## Chlorocebus sabaeus DPYSL5 (Dihydropyrimidinase like 5)

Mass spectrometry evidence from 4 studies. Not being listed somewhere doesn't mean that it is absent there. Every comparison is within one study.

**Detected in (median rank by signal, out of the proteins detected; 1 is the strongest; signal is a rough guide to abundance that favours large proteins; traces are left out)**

• Vero E6 cells (Chlorocebus sabaeus with Severe acute respiratory syndrome coronavirus 2): no. 880 of 4400 (3 studies, 810 to 2600)
• COS-7 cells: no. 1900 of 7900 (1 study)
• Vero E6 cells: no. 1800 of 5100 (2 studies, 840 to 2800)